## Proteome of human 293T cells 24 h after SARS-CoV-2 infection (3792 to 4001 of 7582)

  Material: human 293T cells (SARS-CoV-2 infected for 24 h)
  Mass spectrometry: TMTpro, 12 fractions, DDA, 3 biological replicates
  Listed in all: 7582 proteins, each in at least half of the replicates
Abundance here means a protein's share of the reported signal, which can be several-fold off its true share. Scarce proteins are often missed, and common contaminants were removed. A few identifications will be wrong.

Vang-like protein 1 (VANGL1) [Q8TAA9]: 22 ppm; Leucyl-cystinyl aminopeptidase (LNPEP) [Q9UIQ6]: 22 ppm; Na(+)/H(+) exchange regulatory cofactor NHE-RF2 (NHERF2) [Q15599]: 22 ppm; Lysozyme C (LYZ) [P61626]: 22 ppm; E3 ubiquitin-protein ligase RNF113A (RNF113A) [O15541]: 22 ppm; Probable arginine--tRNA ligase, mitochondrial (RARS2) [Q5T160]: 22 ppm; Leucine-rich repeat protein SHOC-2 (SHOC2) [Q9UQ13]: 22 ppm; Epimerase family protein SDR39U1 (SDR39U1) [Q9NRG7]: 22 ppm; rRNA-processing protein FCF1 homolog (FCF1) [Q9Y324]: 22 ppm; Striatin-4 (STRN4) [Q9NRL3]: 22 ppm; Regulator of microtubule dynamics protein 1 (RMDN1) [Q96DB5]: 22 ppm; Transmembrane protein 263 (TMEM263) [Q8WUH6]: 22 ppm.
Apoptosis regulator BAX (BAX) [Q07812]: 22 ppm; Phospholipid hydroperoxide glutathione peroxidase GPX4 (GPX4) [P36969]: 22 ppm; Adhesion G protein-coupled receptor L2 (ADGRL2) [O95490]: 22 ppm; Sal-like protein 2 (SALL2) [Q9Y467]: 22 ppm; DNA-directed RNA polymerases I, II, and III subunit RPABC2 (POLR2F) [P61218]: 22 ppm; RNA polymerase II subunit A C-terminal domain phosphatase (CTDP1) [Q9Y5B0]: 22 ppm; Serine/threonine-protein kinase TBK1 (TBK1) [Q9UHD2]: 22 ppm; Calcium-binding and coiled-coil domain-containing protein 2 (CALCOCO2) [Q13137]: 22 ppm; Huntingtin-interacting protein K (HYPK) [Q9NX55]: 22 ppm; Intersectin-1 (ITSN1) [Q15811]: 22 ppm; Optic atrophy 3 protein (OPA3) [Q9H6K4]: 22 ppm; Dystrophin (DMD) [P11532]: 22 ppm.
Tyrosine-protein phosphatase non-receptor type 9 (PTPN9) [P43378]: 22 ppm; Golgi phosphoprotein 3 (GOLPH3) [Q9H4A6]: 22 ppm; Isoaspartyl peptidase/L-asparaginase (ASRGL1) [Q7L266]: 22 ppm; Complex III assembly factor LYRM7 (LYRM7) [Q5U5X0]: 22 ppm; Synaptogyrin-2 (SYNGR2) [O43760]: 22 ppm; E3 ubiquitin-protein ligase CBL (CBL) [P22681]: 22 ppm; E3 ubiquitin-protein ligase RING1 (RING1) [Q06587]: 22 ppm; Syntaxin-8 (STX8) [Q9UNK0]: 22 ppm; Nucleus accumbens-associated protein 1 (NACC1) [Q96RE7]: 22 ppm; Diacylglycerol O-acyltransferase 1 (DGAT1) [O75907]: 22 ppm; Small ribosomal subunit protein uS3m (MRPS24) [Q96EL2]: 22 ppm; Four and a half LIM domains protein 3 (FHL3) [Q13643]: 22 ppm.
Myotubularin-related protein 9 (MTMR9) [Q96QG7]: 22 ppm; MICAL-like protein 1 (MICALL1) [Q8N3F8]: 22 ppm; Serine/threonine-protein kinase MRCK beta (CDC42BPB) [Q9Y5S2]: 22 ppm; Band 4.1-like protein 5 (EPB41L5) [Q9HCM4]: 21 ppm; LYR motif-containing protein 2 (LYRM2) [Q9NU23]: 21 ppm; Sorting nexin-4 (SNX4) [O95219]: 21 ppm; Kinesin-like protein KIF1B (KIF1B) [O60333]: 21 ppm; GrpE protein homolog 2, mitochondrial (GRPEL2) [Q8TAA5]: 21 ppm; Tyrosine-protein kinase JAK1 (JAK1) [P23458]: 21 ppm; Centrosomal protein of 131 kDa (CEP131) [Q9UPN4]: 21 ppm; MAP7 domain-containing protein 1 (MAP7D1) [Q3KQU3]: 21 ppm; Type 1 phosphatidylinositol 4,5-bisphosphate 4-phosphatase (PIP4P1) [Q86T03]: 21 ppm.
PDZ and LIM domain protein 3 (PDLIM3) [Q53GG5]: 21 ppm; Small ribosomal subunit protein mS37 (CHCHD1) [Q96BP2]: 21 ppm; Trafficking protein particle complex subunit 2-like protein (TRAPPC2L) [Q9UL33]: 21 ppm; PWWP domain-containing protein 2A (PWWP2A) [Q96N64]: 21 ppm; Activating signal cointegrator 1 (TRIP4) [Q15650]: 21 ppm; Cytochrome c oxidase assembly protein COX20, mitochondrial (COX20) [Q5RI15]: 21 ppm; Protein Hook homolog 1 (HOOK1) [Q9UJC3]: 21 ppm; Gamma-tubulin complex component 3 (TUBGCP3) [Q96CW5]: 21 ppm; Mediator of RNA polymerase II transcription subunit 17 (MED17) [Q9NVC6]: 21 ppm; Glycogen synthase kinase-3 beta (GSK3B) [P49841]: 21 ppm; Arylsulfatase L (ARSL) [P51690]: 21 ppm; Mitochondrial ubiquitin ligase activator of NFKB 1 (MUL1) [Q969V5]: 21 ppm.
Trinucleotide repeat-containing gene 6B protein (TNRC6B) [Q9UPQ9]: 21 ppm; Mitochondrial assembly of ribosomal large subunit protein 1 (MALSU1) [Q96EH3]: 21 ppm; Leydig cell tumor 10 kDa protein homolog (C19orf53) [Q9UNZ5]: 21 ppm; Cell division control protein 45 homolog (CDC45) [O75419]: 21 ppm; WD repeat-containing protein 41 (WDR41) [Q9HAD4]: 21 ppm; Transcription elongation factor, mitochondrial (TEFM) [Q96QE5]: 21 ppm; Lysosomal acid phosphatase (ACP2) [P11117]: 21 ppm; Cyclin-dependent kinase 9 (CDK9) [P50750]: 21 ppm; S-phase kinase-associated protein 2 (SKP2) [Q13309]: 21 ppm; Decreased expression in renal and prostate cancer protein (DERPC) [P0CG12]: 21 ppm; Coiled-coil domain-containing protein 134 (CCDC134) [Q9H6E4]: 21 ppm; Cell division cycle-associated protein 2 (CDCA2) [Q69YH5]: 21 ppm.
Transcriptional adapter 3 (TADA3) [O75528]: 21 ppm; Acetyl-coenzyme A synthetase, cytoplasmic (ACSS2) [Q9NR19]: 21 ppm; Adenosine 3'-phospho 5'-phosphosulfate transporter 1 (SLC35B2) [Q8TB61]: 21 ppm; CDP-diacylglycerol--inositol 3-phosphatidyltransferase (CDIPT) [O14735]: 21 ppm; 7-methylguanosine phosphate-specific 5'-nucleotidase (NT5C3B) [Q969T7]: 21 ppm; Deoxynucleotidyltransferase terminal-interacting protein 1 (DNTTIP1) [Q9H147]: 21 ppm; Peroxisomal membrane protein PMP34 (SLC25A17) [O43808]: 21 ppm; Putative RNA polymerase II subunit B1 CTD phosphatase RPAP2 (RPAP2) [Q8IXW5]: 21 ppm; Peroxisomal membrane protein 11B (PEX11B) [O96011]: 21 ppm; Ceramide synthase 6 (CERS6) [Q6ZMG9]: 21 ppm; ATPase WRNIP1 (WRNIP1) [Q96S55]: 21 ppm; Solute carrier family 12 member 7 (SLC12A7) [Q9Y666]: 21 ppm.
Protein Mis18-beta (OIP5) [O43482]: 21 ppm; Volume-regulated anion channel subunit LRRC8A (LRRC8A) [Q8IWT6]: 21 ppm; Serine/threonine-protein phosphatase 4 regulatory subunit 1 (PPP4R1) [Q8TF05]: 21 ppm; Bromodomain-containing protein 3 (BRD3) [Q15059]: 21 ppm; Transmembrane protein 205 (TMEM205) [Q6UW68]: 21 ppm; Ras-related protein Rab-9A (RAB9A) [P51151]: 21 ppm; Glutathione hydrolase 1 proenzyme (GGT1) [P19440]: 21 ppm; Calcium/calmodulin-dependent protein kinase type II subunit gamma (CAMK2G) [Q13555]: 21 ppm; Antigen peptide transporter 2 (TAP2) [Q03519]: 21 ppm; Cytoplasmic tRNA 2-thiolation protein 2 (CTU2) [Q2VPK5]: 21 ppm; Ribosyldihydronicotinamide dehydrogenase [quinone] (NQO2) [P16083]: 21 ppm; Nuclear distribution protein nudE homolog 1 (NDE1) [Q9NXR1]: 21 ppm.
Large ribosomal subunit protein mL42 (MRPL42) [Q9Y6G3]: 21 ppm; Baculoviral IAP repeat-containing protein 5 (BIRC5) [O15392]: 21 ppm; TAF6-like RNA polymerase II p300/CBP-associated factor-associated factor 65 kDa subunit 6L (TAF6L) [Q9Y6J9]: 20 ppm; Cathepsin Z (CTSZ) [Q9UBR2]: 20 ppm; Propionyl-CoA carboxylase beta chain, mitochondrial (PCCB) [P05166]: 20 ppm; Glutathione peroxidase 1 (GPX1) [P07203]: 20 ppm; Histone-lysine N-methyltransferase SUV39H2 (SUV39H2) [Q9H5I1]: 20 ppm; BET1 homolog (BET1) [O15155]: 20 ppm; Protein strawberry notch homolog 1 (SBNO1) [A3KN83]: 20 ppm; Caspase-8 (CASP8) [Q14790]: 20 ppm; Disintegrin and metalloproteinase domain-containing protein 17 (ADAM17) [P78536]: 20 ppm; Rho guanine nucleotide exchange factor 12 (ARHGEF12) [Q9NZN5]: 20 ppm.
Chromatin modification-related protein MEAF6 (MEAF6) [Q9HAF1]: 20 ppm; Sortilin (SORT1) [Q99523]: 20 ppm; V-type proton ATPase subunit G 1 (ATP6V1G1) [O75348]: 20 ppm; Lysosomal Pro-X carboxypeptidase (PRCP) [P42785]: 20 ppm; Large ribosomal subunit protein mL51 (MRPL51) [Q4U2R6]: 20 ppm; tRNA-dihydrouridine(20) synthase [NAD(P)+]-like (DUS2) [Q9NX74]: 20 ppm; DDB1- and CUL4-associated factor 8 (DCAF8) [Q5TAQ9]: 20 ppm; Ribonuclease P protein subunit p25 (RPP25) [Q9BUL9]: 20 ppm; LIM domain-containing protein 2 (LIMD2) [Q9BT23]: 20 ppm; Anaphase-promoting complex subunit 4 (ANAPC4) [Q9UJX5]: 20 ppm; Plakophilin-4 (PKP4) [Q99569]: 20 ppm; E3 ubiquitin-protein ligase ZFP91 (ZFP91) [Q96JP5]: 20 ppm.
Solute carrier family 25 member 32 (SLC25A32) [Q9H2D1]: 20 ppm; Integral membrane protein 2B (ITM2B) [Q9Y287]: 20 ppm; Serine/threonine-protein kinase A-Raf (ARAF) [P10398]: 20 ppm; Protein transport protein Sec24B (SEC24B) [O95487]: 20 ppm; AF4/FMR2 family member 4 (AFF4) [Q9UHB7]: 20 ppm; Protein disulfide isomerase CRELD2 (CRELD2) [Q6UXH1]: 20 ppm; Guanylate kinase (GUK1) [Q16774]: 20 ppm; Rootletin (CROCC) [Q5TZA2]: 20 ppm; G-protein coupled receptor-associated sorting protein 2 (GPRASP2) [Q96D09]: 20 ppm; SH3 and PX domain-containing protein 2B (SH3PXD2B) [A1X283]: 20 ppm; Muskelin (MKLN1) [Q9UL63]: 20 ppm; Acyl-coenzyme A thioesterase MBLAC2 (MBLAC2) [Q68D91]: 20 ppm.
DNA repair endonuclease XPF (ERCC4) [Q92889]: 20 ppm; mRNA-decapping enzyme 1A (DCP1A) [Q9NPI6]: 20 ppm; Alpha- and gamma-adaptin-binding protein p34 (AAGAB) [Q6PD74]: 20 ppm; [F-actin]-monooxygenase MICAL3 (MICAL3) [Q7RTP6]: 20 ppm; Pre-mRNA-splicing factor 38B (PRPF38B) [Q5VTL8]: 20 ppm; E3 ubiquitin-protein ligase Midline-1 (MID1) [O15344]: 20 ppm; Serine/threonine-protein phosphatase 6 regulatory ankyrin repeat subunit C (ANKRD52) [Q8NB46]: 20 ppm; Tonsoku-like protein (TONSL) [Q96HA7]: 20 ppm; Epsin-2 (EPN2) [O95208]: 20 ppm; Zinc finger protein 22 (ZNF22) [P17026]: 20 ppm; Abl interactor 2 (ABI2) [Q9NYB9]: 20 ppm; Mitotic checkpoint serine/threonine-protein kinase BUB1 (BUB1) [O43683]: 20 ppm.
Beta-2-syntrophin (SNTB2) [Q13425]: 20 ppm; Integrator complex subunit 14 (INTS14) [Q96SY0]: 20 ppm; Vacuolar protein sorting-associated protein 72 homolog (VPS72) [Q15906]: 20 ppm; Ceramide transfer protein (CERT1) [Q9Y5P4]: 20 ppm; Lysine-specific demethylase PHF2 (PHF2) [O75151]: 20 ppm; Attractin (ATRN) [O75882]: 20 ppm; Optineurin (OPTN) [Q96CV9]: 20 ppm; Enoyl-[acyl-carrier-protein] reductase, mitochondrial (MECR) [Q9BV79]: 20 ppm; Tyrosine-protein phosphatase non-receptor type 13 (PTPN13) [Q12923]: 20 ppm; Leucine-rich repeat-containing protein 57 (LRRC57) [Q8N9N7]: 20 ppm; Leucine-rich repeat-containing protein 1 (LRRC1) [Q9BTT6]: 20 ppm; Chromodomain Y-like protein (CDYL) [Q9Y232]: 20 ppm.
Ethanolamine kinase 1 (ETNK1) [Q9HBU6]: 20 ppm; Signal transducer and activator of transcription 5B (STAT5B) [P51692]: 20 ppm; Histone acetyltransferase p300 (EP300) [Q09472]: 19 ppm; Arf-GAP with Rho-GAP domain, ANK repeat and PH domain-containing protein 1 (ARAP1) [Q96P48]: 19 ppm; Rho guanine nucleotide exchange factor 1 (ARHGEF1) [Q92888]: 19 ppm; TGF-beta receptor type-1 (TGFBR1) [P36897]: 19 ppm; Chromosome transmission fidelity protein 18 homolog (CHTF18) [Q8WVB6]: 19 ppm; DNA polymerase subunit gamma-2 (POLG2) [Q9UHN1]: 19 ppm; Centromere-associated protein E (CENPE) [Q02224]: 19 ppm; Cullin-associated NEDD8-dissociated protein 2 (CAND2) [O75155]: 19 ppm; Disks large homolog 3 (DLG3) [Q92796]: 19 ppm; Arginase-1 (ARG1) [P05089]: 19 ppm.
Transcription initiation factor TFIID subunit 6 (TAF6) [P49848]: 19 ppm; Inositol monophosphatase 1 (IMPA1) [P29218]: 19 ppm; Dolichyl pyrophosphate Man9GlcNAc2 alpha-1,3-glucosyltransferase (ALG6) [Q9Y672]: 19 ppm; Lysophospholipase-like protein 1 (LYPLAL1) [Q5VWZ2]: 19 ppm; Engulfment and cell motility protein 2 (ELMO2) [Q96JJ3]: 19 ppm; High affinity copper uptake protein 1 (SLC31A1) [O15431]: 19 ppm; Probable E3 ubiquitin-protein ligase HERC4 (HERC4) [Q5GLZ8]: 19 ppm; Xyloside xylosyltransferase 1 (XXYLT1) [Q8NBI6]: 19 ppm; Prenylated Rab acceptor protein 1 (RABAC1) [Q9UI14]: 19 ppm; Histone acetyltransferase KAT2A (KAT2A) [Q92830]: 19 ppm; Transcription factor Sp1 (SP1) [P08047]: 19 ppm; Mitochondrial ribosome-associated GTPase 1 (MTG1) [Q9BT17]: 19 ppm.
Dolichyl pyrophosphate Glc1Man9GlcNAc2 alpha-1,3-glucosyltransferase (ALG8) [Q9BVK2]: 19 ppm; Pseudouridylate synthase TRUB1 (TRUB1) [Q8WWH5]: 19 ppm; Ubiquitin-associated domain-containing protein 2 (UBAC2) [Q8NBM4]: 19 ppm; Sterile alpha motif domain-containing protein 1 (SAMD1) [Q6SPF0]: 19 ppm; Muscleblind-like protein 1 (MBNL1) [Q9NR56]: 19 ppm; Ribosome biogenesis protein SLX9 homolog (SLX9) [Q9NSI2]: 19 ppm; BAG family molecular chaperone regulator 5 (BAG5) [Q9UL15]: 19 ppm; DNA-binding protein REPIN1 (REPIN1) [Q9BWE0]: 19 ppm; Vinexin (SORBS3) [O60504]: 19 ppm; E3 ubiquitin-protein ligase RNF169 (RNF169) [Q8NCN4]: 19 ppm; Sideroflexin-2 (SFXN2) [Q96NB2]: 19 ppm; RWD domain-containing protein 4 (RWDD4) [Q6NW29]: 19 ppm.
TBC1 domain family member 5 (TBC1D5) [Q92609]: 19 ppm; Evolutionarily conserved signaling intermediate in Toll pathway, mitochondrial (ECSIT) [Q9BQ95]: 19 ppm; Zinc finger protein OZF (ZNF146) [Q15072]: 19 ppm; Dol-P-Glc:Glc(2)Man(9)GlcNAc(2)-PP-Dol alpha-1,2-glucosyltransferase (ALG10) [Q5BKT4]: 19 ppm; Histone RNA hairpin-binding protein (SLBP) [Q14493]: 19 ppm; tRNA pseudouridine synthase Pus10 (PUS10) [Q3MIT2]: 19 ppm; Methylthioribulose-1-phosphate dehydratase (APIP) [Q96GX9]: 19 ppm; Bifunctional polynucleotide phosphatase/kinase (PNKP) [Q96T60]: 19 ppm; Protein phosphatase inhibitor 2 (PPP1R2) [P41236]: 19 ppm; 5-cytosine rRNA methyltransferase NSUN4 (NSUN4) [Q96CB9]: 19 ppm; Proton-coupled zinc antiporter SLC30A1 (SLC30A1) [Q9Y6M5]: 19 ppm; Regulator of G-protein signaling 10 (RGS10) [O43665]: 19 ppm.
BAG family molecular chaperone regulator 4 (BAG4) [O95429]: 19 ppm; Little elongation complex subunit 1 (ICE1) [Q9Y2F5]: 19 ppm; 1-acyl-sn-glycerol-3-phosphate acyltransferase epsilon (AGPAT5) [Q9NUQ2]: 19 ppm; Carnitine O-palmitoyltransferase 1, liver isoform (CPT1A) [P50416]: 19 ppm; Acyl-coenzyme A thioesterase 8 (ACOT8) [O14734]: 19 ppm; ER membrane protein complex subunit 3 (EMC3) [Q9P0I2]: 19 ppm.